**Macaca fascicularis Small nuclear ribonucleoprotein Sm D2 (SNRPD2)**

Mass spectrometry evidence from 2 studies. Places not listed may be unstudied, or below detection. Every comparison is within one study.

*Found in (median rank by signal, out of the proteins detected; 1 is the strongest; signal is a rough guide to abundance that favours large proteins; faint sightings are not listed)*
- liver: rank 1100 of 4300 (1 study)
- cerebral cortex: rank 2400 of 5300 (1 study)
- spinal cord: rank 2800 of 5200 (1 study)